# PAPPA2 – Pappalysin-2 in Homo sapiens

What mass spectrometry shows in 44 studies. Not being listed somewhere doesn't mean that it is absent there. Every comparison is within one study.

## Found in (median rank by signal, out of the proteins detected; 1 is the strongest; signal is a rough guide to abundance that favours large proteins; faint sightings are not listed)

- amniotic fluid [rank 370 of 1700 (2 studies, 190 to 550)]
- aqueous humor [rank 250 of 740 (6 studies, 160 to 360)]
- vitreous humor [rank 250 of 640 (3 studies, 110 to 280)]
- placenta [rank 440 of 1500 (2 studies, 230 to 640)]
- urine [rank 480 of 1500 (9 studies, middle half 350 to 680)]
- chorionic villi [rank 650 of 1500 (1 study)]
- cerebrospinal fluid [rank 840 of 1600 (2 studies, 750 to 940)]
- subcutaneous adipose tissue [rank 2600 of 3900 (1 study)]
- pancreatic neuroendocrine neoplasm [rank 3500 of 7000 (1 study)]
- pancreatic islets [rank 3500 of 6900 (1 study)]
- embryoid bodies [rank 4700 of 8900 (1 study)]

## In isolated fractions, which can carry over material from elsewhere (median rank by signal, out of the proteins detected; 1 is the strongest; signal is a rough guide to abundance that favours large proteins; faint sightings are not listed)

- urine, extracellular vesicles [rank 240 of 2700 (3 studies, 180 to 630)]
- amniotic fluid, depleted of abundant proteins (Homo sapiens with Human cytomegalovirus) [rank 160 of 960 (1 study)]
- aqueous humor, depleted of abundant proteins [rank 150 of 530 (1 study)]
- fibroblasts, culture medium [rank 400 of 1700 (1 study)]
- mesenchymal stromal cells, extracellular vesicles [rank 620 of 2200 (1 study)]

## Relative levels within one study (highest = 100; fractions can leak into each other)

- embryoid bodies 100, foreskin fibroblasts 45, embryonic stem cells 36

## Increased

- about 31-33 weeks vs about 20 weeks of gestation — albumin-depleted amniotic fluid from pregnant women — 2.3× (n=7)
- term vs second trimester gestation — extracellular vesicles isolated from human amniotic fluid — 24× (n=6)
- embryoid body differentiation vs undifferentiated stem cells — embryoid bodies differentiated from human HS980 embryonic stem cells vs human HS980 embryonic stem cells — 2.6× (n=3)
- RSL3 vs vehicle (DMSO) — human HT-1080 fibrosarcoma cells — 1.4× (n=3)
- day 7 of neuronal induction vs undifferentiated iPSCs — human iPSC-derived cells carrying doxycycline-inducible NGN2, cultured feeder-free — quantified only in Day 7 neurons (n=3)
- day 14 of neuronal induction vs undifferentiated iPSCs — human iPSC-derived cells carrying doxycycline-inducible NGN2, cultured feeder-free — quantified only in Day 14 neurons (n=3)
- late-stage vs early-stage model — bioprinted 3D vascularized placenta barrier tissue models made from primary human trophoblasts and stroma cells — 18× (n=3)
- 10 µM TBBPA vs DMSO (8 days) — in vitro differentiated human SGBS adipocytes — quantified only in TBBPA 10 µM 8d (n=4)
- 10 µM TCBPA vs DMSO (8 days) — in vitro differentiated human SGBS adipocytes — quantified only in TCBPA 10 µM 8d (n=4)
- recipients 1 year after transplantation vs donors before transplantation — urine of people in living kidney transplantation — 2.9× (n=4)

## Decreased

- iPSC 201B7 vs parental dermal fibroblasts — human induced pluripotent stem cells 201B7 vs human dermal fibroblasts HDF1388 in culture — quantified only in Fibroblasts (n=3)

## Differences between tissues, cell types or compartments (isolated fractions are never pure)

- extracellular vesicles vs input CSF — Homo sapiens cerebrospinal fluid — 6.8× higher (n=2, technical repeats)
- islets vs exocrine tissue, non-pregnant — Homo sapiens — 2.4× higher (n=6)